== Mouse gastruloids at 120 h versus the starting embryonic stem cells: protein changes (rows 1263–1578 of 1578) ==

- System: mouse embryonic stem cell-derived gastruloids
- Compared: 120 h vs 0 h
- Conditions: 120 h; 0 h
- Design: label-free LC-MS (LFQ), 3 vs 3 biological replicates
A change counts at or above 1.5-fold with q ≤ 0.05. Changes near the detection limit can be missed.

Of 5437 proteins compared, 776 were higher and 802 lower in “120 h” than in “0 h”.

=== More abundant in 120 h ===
- DSCC1 Sister chromatid cohesion protein DCC1 [1.6-fold, 3/3 agree]
- Fasn Fatty acid synthase [1.6-fold, 3/3 agree]
- Gnai2 Guanine nucleotide-binding protein G(i) subunit alpha-2 [1.6-fold, 3/3 agree]
- Ncapg2 Condensin-2 complex subunit G2 [1.6-fold, 3/3 agree]
- Nucb1 Nucleobindin-1 [1.6-fold, 3/3 agree]
- Ppp3ca Protein phosphatase 3 catalytic subunit alpha [1.6-fold, 3/3 agree]
- Spats2 Spermatogenesis-associated serine-rich protein 2 [1.6-fold, 3/3 agree]
- Czib CXXC motif containing zinc binding protein [1.6-fold, 3/3 agree]
- Ube2e2 Ubiquitin-conjugating enzyme E2 E2 [1.6-fold, 3/3 agree]
- Arpc5l Actin-related protein 2/3 complex subunit 5-like protein [1.6-fold, 3/3 agree]
- Nsmce2 E3 SUMO-protein ligase NSE2 [1.6-fold, 3/3 agree]
- Ptrhd1 Putative peptidyl-tRNA hydrolase PTRHD1 [1.6-fold, 2/2 agree]
- Lztfl1 Leucine zipper transcription factor-like protein 1 [1.6-fold, 3/3 agree]
- Plod1 Procollagen-lysine,2-oxoglutarate 5-dioxygenase 1 [1.6-fold, 3/3 agree]
- Hif1an Hypoxia-inducible factor 1-alpha inhibitor [1.6-fold, 3/3 agree]
- Snrpb/Snrpn Small nuclear ribonucleoprotein-associated protein B [1.6-fold, 3/3 agree]
- Phkb Phosphorylase b kinase regulatory subunit beta [1.6-fold, 3/3 agree]
- Fhl1 Four and a half LIM domains protein 1 [1.6-fold, 3/3 agree]
- Akt1 RAC-alpha serine/threonine-protein kinase [1.6-fold, 3/3 agree]
- Hnrnph3 Heterogeneous nuclear ribonucleoprotein H3 [1.6-fold, 3/3 agree]
- Pex5 Peroxisomal targeting signal 1 receptor [1.6-fold, 3/3 agree]
- Apool MICOS complex subunit Mic27 [1.6-fold, 3/3 agree]
- Cotl1 Coactosin-like protein [1.6-fold, 3/3 agree]
- Aco1 Cytoplasmic aconitate hydratase [1.6-fold, 3/3 agree]
- Rbm45 RNA-binding protein 45 [1.6-fold, 3/3 agree]
- Pafah1b3 Platelet-activating factor acetylhydrolase IB subunit alpha1 [1.6-fold, 3/3 agree]
- Tsen15 tRNA-splicing endonuclease subunit Sen15 [1.6-fold, 3/3 agree]
- Fxn Frataxin, mitochondrial [1.6-fold, 3/3 agree]
- Hook3 Protein Hook homolog 3 [1.6-fold, 3/3 agree]
- Nme3 Nucleoside diphosphate kinase 3 [1.6-fold, 3/3 agree]
- Dnmt1 DNA (cytosine-5)-methyltransferase [1.6-fold, 3/3 agree]
- Rplp2 Large ribosomal subunit protein P2 [1.6-fold, 3/3 agree]
- Dld Dihydrolipoyl dehydrogenase, mitochondrial [1.6-fold, 3/3 agree]
- Selenos Selenoprotein S [1.6-fold, 3/3 agree]
- Prkcsh Glucosidase 2 subunit beta [1.6-fold, 3/3 agree]
- Patz1 POZ (BTB) and AT hook-containing zinc finger 1 [1.6-fold, 3/3 agree]
- Selenof Selenoprotein F [1.6-fold, 3/3 agree]
- Elp2 Elongator complex protein 2 [1.6-fold, 3/3 agree]
- Alyref THO complex subunit 4 [1.6-fold, 3/3 agree]
- Cul1 Cullin-1 [1.6-fold, 3/3 agree]
- Rfk Riboflavin kinase [1.6-fold, 3/3 agree]
- Commd3 COMM domain-containing protein 3 [1.6-fold, 3/3 agree]
- Slu7 Pre-mRNA-splicing factor SLU7 [1.6-fold, 3/3 agree]
- Aarsd1 Alanyl-tRNA editing protein Aarsd1 [1.6-fold, 3/3 agree]
- Lamp1 Lysosome-associated membrane glycoprotein 1 [1.6-fold, 3/3 agree]
- Lss Lanosterol synthase [1.6-fold, 3/3 agree]
- Cpt2 Carnitine O-palmitoyltransferase 2, mitochondrial [1.6-fold, 3/3 agree]
- Hnrnpab Heterogeneous nuclear ribonucleoprotein A/B [1.6-fold, 3/3 agree]
- Cfap20 Cilia- and flagella-associated protein 20 [1.6-fold, 3/3 agree]
- Magoh Protein mago nashi homolog [1.6-fold, 3/3 agree]
- Rbbp9 Serine hydrolase RBBP9 [1.6-fold, 3/3 agree]
- Lsm8 U6 snRNA-associated Sm-like protein LSm8 [1.6-fold, 3/3 agree]
- Camkv CaM kinase-like vesicle-associated protein [1.6-fold, 3/3 agree]
- Elf2 ETS-related transcription factor Elf-2 [1.6-fold, 3/3 agree]
- Hdac2 Histone deacetylase 2 [1.6-fold, 3/3 agree]
- Timm8b Mitochondrial import inner membrane translocase subunit Tim8 B [1.6-fold, 3/3 agree]
- Taf1 Transcription initiation factor TFIID subunit 1 [1.6-fold, 2/2 agree]
- Derpc Decreased expression in renal and prostate cancer protein [1.6-fold, 3/3 agree]
- Akirin2 Akirin-2 [1.6-fold, 3/3 agree]
- Ddx39b Spliceosome RNA helicase Ddx39b [1.6-fold, 3/3 agree]
- Tmed2 Transmembrane emp24 domain-containing protein 2 [1.6-fold, 3/3 agree]
- Tyw3 tRNA wybutosine-synthesizing protein 3 homolog [1.6-fold, 3/3 agree]
- Ap1s1 AP-1 complex subunit sigma-1A [1.6-fold, 3/3 agree]
- Pak1 Serine/threonine-protein kinase PAK 1 [1.6-fold, 3/3 agree]
- Terf2ip Telomeric repeat-binding factor 2-interacting protein 1 [1.6-fold, 3/3 agree]
- Ndufa10 NADH dehydrogenase [ubiquinone] 1 alpha subcomplex subunit 10, mitochondrial [1.6-fold, 3/3 agree]
- Tomm20 Mitochondrial import receptor subunit TOM20 homolog [1.6-fold, 3/3 agree]
- Anapc5 Anaphase-promoting complex subunit 5 [1.6-fold, 3/3 agree]
- Mrps18c Small ribosomal subunit protein bS18m [1.6-fold, 3/3 agree]
- Fen1 Flap endonuclease 1 [1.6-fold, 3/3 agree]
- Rpp25l Ribonuclease P protein subunit p25-like protein [1.6-fold, 3/3 agree]
- Nisch Nischarin [1.6-fold, 3/3 agree]
- Hmgcs1 Hydroxymethylglutaryl-CoA synthase, cytoplasmic [1.6-fold, 3/3 agree]
- Znf24 Zinc finger protein 24 [1.5-fold, 3/3 agree]
- Commd9 COMM domain-containing protein 9 [1.5-fold, 3/3 agree]
- Dhcr7 7-dehydrocholesterol reductase [1.5-fold, 3/3 agree]
- Pcyox1 Prenylcysteine oxidase 1 [1.5-fold, 3/3 agree]
- Bud31 Protein BUD31 homolog [1.5-fold, 3/3 agree]
- Gstz1 Maleylacetoacetate isomerase [1.5-fold, 3/3 agree]
- Tbc1d17 TBC1 domain family member 17 [1.5-fold, 3/3 agree]
- Map2k2 Dual specificity mitogen-activated protein kinase kinase 2 [1.5-fold, 3/3 agree]
- Uqcr10 Cytochrome b-c1 complex subunit 9 [1.5-fold, 3/3 agree]
- Ptrh2 Peptidyl-tRNA hydrolase 2, mitochondrial [1.5-fold, 3/3 agree]
- Stt3b Dolichyl-diphosphooligosaccharide--protein glycosyltransferase subunit STT3B [1.5-fold, 3/3 agree]
- Rbm14 RNA-binding protein 14 [1.5-fold, 3/3 agree]
- Smpd2 Sphingomyelin phosphodiesterase 2 [1.5-fold, 3/3 agree]
- Prcp Lysosomal Pro-X carboxypeptidase [1.5-fold, 3/3 agree]
- Adprh ADP-ribosylhydrolase ARH1 [1.5-fold, 3/3 agree]
- Nono Non-POU domain-containing octamer-binding protein [1.5-fold, 3/3 agree]
- Tubg1/Tubg2 Tubulin gamma-1 chain [1.5-fold, 3/3 agree]
- Sccpdh Saccharopine dehydrogenase-like oxidoreductase [1.5-fold, 3/3 agree]
- Ttc21b Tetratricopeptide repeat protein 21B [1.5-fold, 3/3 agree]
- Gpc4 Glypican-4 [1.5-fold, 3/3 agree]
- Ubn2 Ubinuclein-2 [1.5-fold, 3/3 agree]
- Pigt GPI-anchor transamidase component PIGT [1.5-fold, 3/3 agree]
- Nedd4l E3 ubiquitin-protein ligase NEDD4-like [1.5-fold, 3/3 agree]
- H4c1 Histone H4 [1.5-fold, 3/3 agree]
- Psmd9 26S proteasome non-ATPase regulatory subunit 9 [1.5-fold, 3/3 agree]
- Aamp Angio-associated migratory cell protein [1.5-fold, 3/3 agree]
- Wac WW domain-containing adapter protein with coiled-coil [1.5-fold, 3/3 agree]
- Selenot Thioredoxin reductase-like selenoprotein T [1.5-fold, 3/3 agree]
- Pgrmc2 Membrane-associated progesterone receptor component 2 [1.5-fold, 3/3 agree]
- Smc5 Structural maintenance of chromosomes protein 5 [1.5-fold, 3/3 agree]
- Bag5 BAG family molecular chaperone regulator 5 [1.5-fold, 3/3 agree]
- H2ac25/Hist1h2ap/Hist1h2ao/… Histone H2A type 3 [1.5-fold, 3/3 agree]
- Srsf7 Serine/arginine-rich splicing factor 7 [1.5-fold, 3/3 agree]
- Kdm4a Lysine-specific demethylase 4A [1.5-fold, 3/3 agree]
- Cep131 Centrosomal protein of 131 kDa [1.5-fold, 3/3 agree]
- Polr2l DNA-directed RNA polymerases I, II, and III subunit RPABC5 [1.5-fold, 3/3 agree]
- Elp3 Elongator complex protein 3 [1.5-fold, 3/3 agree]
- Tpmt Thiopurine S-methyltransferase [1.5-fold, 3/3 agree]
- Dhrs13 Dehydrogenase/reductase SDR family member 13 [1.5-fold, 3/3 agree]
- Rbms1 RNA-binding motif, single-stranded-interacting protein 1 [1.5-fold, 3/3 agree]
- Pmf1 Polyamine-modulated factor 1 [1.5-fold, 3/3 agree]
- Prkar1a cAMP-dependent protein kinase type I-alpha regulatory subunit [1.5-fold, 3/3 agree]
- Anks1a Ankyrin repeat and SAM domain-containing protein 1A [1.5-fold, 3/3 agree]
- Txndc5 Thioredoxin domain-containing protein 5 [1.5-fold, 3/3 agree]
- Ube2n Ubiquitin-conjugating enzyme E2 N [1.5-fold, 3/3 agree]
- Ppib Peptidyl-prolyl cis-trans isomerase B [1.5-fold, 3/3 agree]
- Rbfox2 RNA binding protein fox-1 homolog 2 [1.5-fold, 3/3 agree]
- Tnrc6a Trinucleotide repeat-containing gene 6A protein [1.5-fold, 3/3 agree]
- Prep Prolyl endopeptidase [1.5-fold, 3/3 agree]
- Naxd ATP-dependent (S)-NAD(P)H-hydrate dehydratase [1.5-fold, 3/3 agree]
- Thap11 THAP domain-containing protein 11 [1.5-fold, 3/3 agree]
- Bag1 BAG family molecular chaperone regulator 1 [1.5-fold, 3/3 agree]
- Eif4e Eukaryotic translation initiation factor 4E [1.5-fold, 3/3 agree]
- Mta1 Metastasis-associated protein MTA1 isoform 6 [1.5-fold, 3/3 agree]
- Irf2bp1 Interferon regulatory factor 2-binding protein 1 [1.5-fold, 3/3 agree]
- Cryzl1 Quinone oxidoreductase-like protein 1 [1.5-fold, 3/3 agree]
- Csnk1g1 Casein kinase I isoform gamma-1 [1.5-fold, 3/3 agree]
- Dek Protein DEK [1.5-fold, 3/3 agree]
- Bles03 UPF0696 protein C11orf68 homolog [1.5-fold, 3/3 agree]
- Hacd3 Very-long-chain (3R)-3-hydroxyacyl-CoA dehydratase 3 [1.5-fold, 3/3 agree]

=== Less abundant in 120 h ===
- Ndufv2 NADH dehydrogenase [ubiquinone] flavoprotein 2, mitochondrial [1.7-fold, 3/3 agree]
- Nvl Nuclear valosin-containing protein-like [1.7-fold, 3/3 agree]
- Pex1 Peroxisomal ATPase PEX1 [1.7-fold, 3/3 agree]
- Polr3d DNA-directed RNA polymerase III subunit RPC4 [1.7-fold, 3/3 agree]
- Naa16 N-alpha-acetyltransferase 16, NatA auxiliary subunit [1.7-fold, 3/3 agree]
- Cert1 Ceramide transfer protein [1.7-fold, 3/3 agree]
- Tln1 Talin-1 [1.7-fold, 3/3 agree]
- Bag4 BAG family molecular chaperone regulator 4 [1.7-fold, 3/3 agree]
- Pam16 Mitochondrial import inner membrane translocase subunit TIM16 [1.7-fold, 3/3 agree]
- Ube2s Ubiquitin-conjugating enzyme E2 S [1.7-fold, 3/3 agree]
- Mcm3ap Germinal-center associated nuclear protein [1.7-fold, 3/3 agree]
- Ctnna1 Catenin alpha-1 [1.7-fold, 3/3 agree]
- Eral1 GTPase Era, mitochondrial [1.7-fold, 3/3 agree]
- Syk Tyrosine-protein kinase SYK [1.7-fold, 3/3 agree]
- Stk10 Serine/threonine-protein kinase 10 [1.7-fold, 3/3 agree]
- Spg11 Spatacsin [1.7-fold, 3/3 agree]
- Adss2 Adenylosuccinate synthetase isozyme 2 [1.7-fold, 3/3 agree]
- Mtmr9 Myotubularin-related protein 9 [1.7-fold, 3/3 agree]
- Grb7 Growth factor receptor-bound protein 7 [1.7-fold, 3/3 agree]
- Npepl1 Probable aminopeptidase NPEPL1 [1.7-fold, 3/3 agree]
- Sqstm1 Sequestosome-1 [1.7-fold, 3/3 agree]
- Gpx4 Phospholipid hydroperoxide glutathione peroxidase GPX4 [1.7-fold, 3/3 agree]
- Nudcd3 NudC domain-containing protein 3 [1.6-fold, 3/3 agree]
- Rfx1 MHC class II regulatory factor RFX1 [1.6-fold, 3/3 agree]
- Chchd5 Coiled-coil-helix-coiled-coil-helix domain-containing protein 5 [1.6-fold, 3/3 agree]
- Cfdp1 Craniofacial development protein 1 [1.6-fold, 3/3 agree]
- Mmut Methylmalonyl-CoA mutase, mitochondrial [1.6-fold, 3/3 agree]
- Cenpe Centromere-associated protein E [1.6-fold, 3/3 agree]
- Ark2n Protein ARK2N [1.6-fold, 3/3 agree]
- Herc4 Probable E3 ubiquitin-protein ligase HERC4 [1.6-fold, 3/3 agree]
- Gfer FAD-linked sulfhydryl oxidase ALR [1.6-fold, 3/3 agree]
- Dnaaf5 Dynein axonemal assembly factor 5 [1.6-fold, 3/3 agree]
- Ehbp1 EH domain-binding protein 1 [1.6-fold, 3/3 agree]
- Pnpo Pyridoxine-5'-phosphate oxidase [1.6-fold, 3/3 agree]
- Klhdc4 Kelch domain-containing protein 4 [1.6-fold, 3/3 agree]
- Grpel1 GrpE protein homolog 1, mitochondrial [1.6-fold, 3/3 agree]
- Bpnt1 3'(2'),5'-bisphosphate nucleotidase 1 [1.6-fold, 3/3 agree]
- Ptpn2 Tyrosine-protein phosphatase non-receptor type 2 [1.6-fold, 3/3 agree]
- Mthfd1 C-1-tetrahydrofolate synthase, cytoplasmic [1.6-fold, 3/3 agree]
- Dohh Deoxyhypusine hydroxylase [1.6-fold, 3/3 agree]
- Nceh1 Neutral cholesterol ester hydrolase 1 [1.6-fold, 3/3 agree]
- Mphosph8 M-phase phosphoprotein 8 [1.6-fold, 3/3 agree]
- Tut1 Speckle targeted PIP5K1A-regulated poly(A) polymerase [1.6-fold, 3/3 agree]
- Tbc1d13 TBC1 domain family member 13 [1.6-fold, 3/3 agree]
- Yars2 Tyrosine--tRNA ligase, mitochondrial [1.6-fold, 3/3 agree]
- Rnf31 E3 ubiquitin-protein ligase RNF31 [1.6-fold, 3/3 agree]
- Msh2 DNA mismatch repair protein Msh2 [1.6-fold, 3/3 agree]
- Atp1a1 Sodium/potassium-transporting ATPase subunit alpha-1 [1.6-fold, 3/3 agree]
- Ppp1cc Serine/threonine-protein phosphatase PP1-gamma catalytic subunit [1.6-fold, 3/3 agree]
- Cyfip2 Cytoplasmic FMR1-interacting protein 2 [1.6-fold, 3/3 agree]
- Picalm Phosphatidylinositol-binding clathrin assembly protein [1.6-fold, 3/3 agree]
- Usp7 Ubiquitin carboxyl-terminal hydrolase 7 [1.6-fold, 3/3 agree]
- Rab35 Ras-related protein Rab-35 [1.6-fold, 3/3 agree]
- Anxa4 Annexin A4 [1.6-fold, 3/3 agree]
- Sumo2 Small ubiquitin-related modifier 2 [1.6-fold, 3/3 agree]
- Dst Dystonin [1.6-fold, 3/3 agree]
- Sumo3 Small ubiquitin-related modifier 3 [1.6-fold, 3/3 agree]
- Dus2 tRNA-dihydrouridine(20) synthase [NAD(P)+]-like [1.6-fold, 3/3 agree]
- Hsd17b11 Estradiol 17-beta-dehydrogenase 11 [1.6-fold, 3/3 agree]
- Sod1 Superoxide dismutase [Cu-Zn] [1.6-fold, 3/3 agree]
- Ptgr1 Prostaglandin reductase 1 [1.6-fold, 3/3 agree]
- Exoc4 Exocyst complex component 4 [1.6-fold, 3/3 agree]
- Stk38l Serine/threonine-protein kinase 38-like [1.6-fold, 3/3 agree]
- Smarcad1 SWI/SNF-related matrix-associated actin-dependent regulator of chromatin subfamily A containing DEAD/H box 1 [1.6-fold, 3/3 agree]
- Rnh1 Ribonuclease inhibitor [1.6-fold, 3/3 agree]
- Smtnl2 Smoothelin-like protein 2 [1.6-fold, 3/3 agree]
- Ggct Gamma-glutamylcyclotransferase [1.6-fold, 3/3 agree]
- Map4k5 Mitogen-activated protein kinase kinase kinase kinase 5 [1.6-fold, 3/3 agree]
- Ascc3 Activating signal cointegrator 1 complex subunit 3 [1.6-fold, 3/3 agree]
- Nol9 Polynucleotide 5'-hydroxyl-kinase NOL9 [1.6-fold, 3/3 agree]
- Rab1a small monomeric GTPase [1.6-fold, 3/3 agree]
- Daxx Death domain-associated protein 6 [1.6-fold, 3/3 agree]
- Fcho2 F-BAR domain only protein 2 [1.6-fold, 3/3 agree]
- Wdr59 GATOR2 complex protein WDR59 [1.6-fold, 3/3 agree]
- Slc25a1 Tricarboxylate transport protein, mitochondrial [1.6-fold, 3/3 agree]
- Fkbp10 Peptidyl-prolyl cis-trans isomerase FKBP10 [1.6-fold, 3/3 agree]
- Pir Pirin [1.6-fold, 3/3 agree]
- Hus1 Checkpoint protein HUS1 [1.6-fold, 3/3 agree]
- Tmod3 Tropomodulin-3 [1.6-fold, 3/3 agree]
- Shcbp1 SHC SH2 domain-binding protein 1 [1.6-fold, 3/3 agree]
- Mdn1 Midasin [1.6-fold, 3/3 agree]
- Hip1r Huntingtin-interacting protein 1-related protein [1.6-fold, 3/3 agree]
- Stxbp2 Syntaxin-binding protein 2 [1.6-fold, 3/3 agree]
- Mtf2 Metal-response element-binding transcription factor 2 [1.6-fold, 3/3 agree]
- Vamp8 Vesicle-associated membrane protein 8 [1.6-fold, 3/3 agree]
- Ppif Peptidyl-prolyl cis-trans isomerase F, mitochondrial [1.6-fold, 3/3 agree]
- Cstb Cystatin-B [1.6-fold, 3/3 agree]
- Papolg Poly(A) polymerase gamma [1.6-fold, 3/3 agree]
- Plcb3 1-phosphatidylinositol 4,5-bisphosphate phosphodiesterase beta-3 [1.6-fold, 3/3 agree]
- Bard1 BRCA1-associated RING domain protein 1 [1.6-fold, 3/3 agree]
- Sorl1 Sortilin-related receptor [1.6-fold, 3/3 agree]
- Trim28 Transcription intermediary factor 1-beta [1.6-fold, 3/3 agree]
- Tacc3 Transforming acidic coiled-coil-containing protein 3 [1.6-fold, 3/3 agree]
- Naa25 N-alpha-acetyltransferase 25, NatB auxiliary subunit [1.6-fold, 3/3 agree]
- Riok2 Serine/threonine-protein kinase RIO2 [1.6-fold, 3/3 agree]
- Nid1 Nidogen-1 [1.6-fold, 3/3 agree]
- Lsm11 U7 snRNA-associated Sm-like protein LSm11 [1.6-fold, 3/3 agree]
- Lrrfip1 Leucine-rich repeat flightless-interacting protein 1 [1.6-fold, 3/3 agree]
- Atxn2l Ataxin-2-like protein [1.6-fold, 3/3 agree]
- Nufip1 FMR1-interacting protein NUFIP1 [1.6-fold, 3/3 agree]
- Zc3h11a Zinc finger CCCH domain-containing protein 11A [1.6-fold, 3/3 agree]
- Kctd5 BTB/POZ domain-containing protein KCTD5 [1.6-fold, 3/3 agree]
- Shmt1 Serine hydroxymethyltransferase, cytosolic [1.6-fold, 3/3 agree]
- Ampd2 AMP deaminase 2 [1.6-fold, 3/3 agree]
- Mrgbp MRG/MORF4L-binding protein [1.6-fold, 3/3 agree]
- Fkbp5 Peptidyl-prolyl cis-trans isomerase FKBP5 [1.6-fold, 3/3 agree]
- Kbtbd8 Kelch repeat and BTB domain-containing protein 8 [1.6-fold, 3/3 agree]
- Larp4 La-related protein 4 [1.6-fold, 3/3 agree]
- Racgap1 Rac GTPase-activating protein 1 [1.6-fold, 3/3 agree]
- Hk2 Hexokinase-2 [1.6-fold, 3/3 agree]
- Plin3 Perilipin-3 [1.6-fold, 3/3 agree]
- Hdgf Hepatoma-derived growth factor [1.6-fold, 3/3 agree]
- Triobp TRIO and F-actin-binding protein [1.6-fold, 3/3 agree]
- Pik3c3 Phosphatidylinositol 3-kinase catalytic subunit type 3 [1.5-fold, 3/3 agree]
- Arnt Aryl hydrocarbon receptor nuclear translocator [1.5-fold, 3/3 agree]
- Kpna6 Importin subunit alpha-7 [1.5-fold, 3/3 agree]
- Taf2 Transcription initiation factor TFIID subunit 2 [1.5-fold, 3/3 agree]
- Flot2 Flotillin-2 [1.5-fold, 3/3 agree]
- Ahdc1 Transcription factor Gibbin [1.5-fold, 3/3 agree]
- Elovl1 Very long chain fatty acid elongase 1 [1.5-fold, 3/3 agree]
- Tcea1 Transcription elongation factor A protein 1 [1.5-fold, 3/3 agree]
- Fancd2 Fanconi anemia group D2 protein homolog [1.5-fold, 3/3 agree]
- Zpr1 Zinc finger protein ZPR1 [1.5-fold, 3/3 agree]
- Adi1 Acireductone dioxygenase [1.5-fold, 3/3 agree]
- Map1a Microtubule-associated protein 1A [1.5-fold, 3/3 agree]
- Dusp3 Dual specificity protein phosphatase 3 [1.5-fold, 3/3 agree]
- Ak4 Adenylate kinase 4, mitochondrial [1.5-fold, 3/3 agree]
- Plpbp Pyridoxal phosphate homeostasis protein [1.5-fold, 3/3 agree]
- Slc2a3 Solute carrier family 2, facilitated glucose transporter member 3 [1.5-fold, 3/3 agree]
- Usp37 Ubiquitin carboxyl-terminal hydrolase 37 [1.5-fold, 3/3 agree]
- Lactb2 Endoribonuclease LACTB2 [1.5-fold, 3/3 agree]
- Ccnb2 G2/mitotic-specific cyclin-B2 [1.5-fold, 3/3 agree]
- Ranbp9 Ran-binding protein 9 [1.5-fold, 3/3 agree]
- Fbxw11 F-box/WD repeat-containing protein 11 [1.5-fold, 3/3 agree]
- Gart Trifunctional purine biosynthetic protein adenosine-3 [1.5-fold, 3/3 agree]
- Stk26 Serine/threonine-protein kinase 26 [1.5-fold, 3/3 agree]
- Pop4 Ribonuclease P protein subunit p29 [1.5-fold, 3/3 agree]
- Ccdc186 Coiled-coil domain-containing protein 186 [1.5-fold, 3/3 agree]
- Gga2 ADP-ribosylation factor-binding protein GGA2 [1.5-fold, 3/3 agree]
- Dag1 Dystroglycan 1 [1.5-fold, 3/3 agree]
- Gsta4 Glutathione S-transferase A4 [1.5-fold, 3/3 agree]
- Trappc12 Trafficking protein particle complex subunit 12 [1.5-fold, 3/3 agree]
- Blvra Biliverdin reductase A [1.5-fold, 3/3 agree]
- Phaf1 Phagosome assembly factor 1 [1.5-fold, 3/3 agree]
- Gss Glutathione synthetase [1.5-fold, 3/3 agree]
- Pc Pyruvate carboxylase, mitochondrial [1.5-fold, 3/3 agree]
- Ercc5 DNA excision repair protein ERCC-5 [1.5-fold, 2/2 agree]
- Hspa4 Heat shock 70 kDa protein 4 [1.5-fold, 3/3 agree]
- Rai14 Ankycorbin [1.5-fold, 3/3 agree]
- Plk1 Serine/threonine-protein kinase PLK1 [1.5-fold, 3/3 agree]
- Cc2d1b Coiled-coil and C2 domain-containing protein 1B [1.5-fold, 3/3 agree]
- Trim27 Zinc finger protein RFP [1.5-fold, 3/3 agree]
- Skic2 Superkiller complex protein 2 [1.5-fold, 3/3 agree]
- Ppcs Phosphopantothenate--cysteine ligase [1.5-fold, 3/3 agree]
- Rrp9 U3 small nucleolar RNA-interacting protein 2 [1.5-fold, 3/3 agree]
- Gclc Glutamate--cysteine ligase catalytic subunit [1.5-fold, 3/3 agree]
- Rsu1 Ras suppressor protein 1 [1.5-fold, 3/3 agree]
- Gpd1l Glycerol-3-phosphate dehydrogenase 1-like protein [1.5-fold, 3/3 agree]
- Gemin6 Gem-associated protein 6 [1.5-fold, 3/3 agree]
- Kifc1 Kinesin-like protein KIFC1 [1.5-fold, 3/3 agree]
- Dnm2 Dynamin-2 [1.5-fold, 3/3 agree]
- Pdcd2l Programmed cell death protein 2-like [1.5-fold, 3/3 agree]
- Spdl1 Protein Spindly [1.5-fold, 3/3 agree]
- Dus1l tRNA-dihydrouridine(16/17) synthase [NAD(P)(+)]-like [1.5-fold, 3/3 agree]
- Morf4l2 Mortality factor 4-like protein 2 [1.5-fold, 3/3 agree]
- Bola2 BolA-like protein 2 [1.5-fold, 3/3 agree]
- Dtnb Dystrobrevin beta [1.5-fold, 3/3 agree]
- Polr1f DNA-directed RNA polymerase I subunit RPA43 [1.5-fold, 3/3 agree]
- Fam98c Family with sequence similarity 98, member C [1.5-fold, 3/3 agree]
- Prps1 Ribose-phosphate pyrophosphokinase 1 [1.5-fold, 3/3 agree]
- Sra1 Steroid receptor RNA activator 1 [1.5-fold, 3/3 agree]
- Skic3 Superkiller complex protein 3 [1.5-fold, 3/3 agree]
- Mrps27 Small ribosomal subunit protein mS27 [1.5-fold, 3/3 agree]
- Ada Adenosine deaminase [1.5-fold, 3/3 agree]
- Gstt2 Glutathione S-transferase theta-2 [1.5-fold, 3/3 agree]
- Arl6ip1 ADP-ribosylation factor-like protein 6-interacting protein 1 [1.5-fold, 3/3 agree]
- Ctnnd1 Catenin delta-1 [1.5-fold, 3/3 agree]
- Slc38a2 Sodium-coupled neutral amino acid symporter 2 [1.5-fold, 2/2 agree]
- Pgs1 CDP-diacylglycerol--glycerol-3-phosphate 3-phosphatidyltransferase, mitochondrial [1.5-fold, 3/3 agree]
- Nsun2 RNA cytosine C(5)-methyltransferase NSUN2 [1.5-fold, 3/3 agree]
- Afg3l2 Mitochondrial inner membrane m-AAA protease component AFG3L2 [1.5-fold, 3/3 agree]
- Ric8a Chaperone Ric-8A [1.5-fold, 3/3 agree]
- Unc45a Protein unc-45 homolog A [1.5-fold, 3/3 agree]